**CHLRE_03g164600v5 (Plasma membrane ATPase), Chlamydomonas reinhardtii**

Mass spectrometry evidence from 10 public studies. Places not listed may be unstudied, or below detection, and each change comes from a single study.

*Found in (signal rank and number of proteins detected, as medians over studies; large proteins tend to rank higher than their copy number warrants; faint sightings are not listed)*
cultured cells: rank 870 of 2700 (9 studies, middle half 590 to 1200)

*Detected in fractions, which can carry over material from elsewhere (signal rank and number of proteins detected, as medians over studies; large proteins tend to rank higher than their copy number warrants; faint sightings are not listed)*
thylakoids, BN-PAGE gel region: rank 79 of 820 (1 study)
cultured cells, membranes: rank 240 of 1800 (1 study)